== Amuc_0867 (Peptidase M42 family protein) in Akkermansia muciniphila ==

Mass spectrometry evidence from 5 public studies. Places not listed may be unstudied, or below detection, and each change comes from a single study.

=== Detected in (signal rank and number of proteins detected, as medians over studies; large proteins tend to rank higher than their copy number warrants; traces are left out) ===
- cultured cells: no. 150 of 710 (3 studies, 110 to 270)
- feces (Mus musculus with Bacteroides caecimuris with Akkermansia muciniphila): no. 820 of 3900 (1 study)

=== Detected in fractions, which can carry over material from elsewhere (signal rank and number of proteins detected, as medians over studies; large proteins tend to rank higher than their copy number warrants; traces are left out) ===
- cultured cells, extracellular vesicles: no. 90 of 1200 (1 study)

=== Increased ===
- added Akkermansia muciniphila vs Bacteroides caecimuris alone, in control mice [feces of gnotobiotic mice colonized with Bacteroides caecimuris]: quantified only in wild type, +Akkermansia (n=6)
- added Akkermansia muciniphila vs Bacteroides caecimuris alone, in Hsp60-deleted mice [feces of gnotobiotic mice colonized with Bacteroides caecimuris]: quantified only in Hsp60 deletion, +Akkermansia (n=6)

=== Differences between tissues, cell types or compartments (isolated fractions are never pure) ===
- extracellular vesicles vs EV-free supernatant [secreted fractions of Akkermansia muciniphila culture medium]: 88x higher (n=3)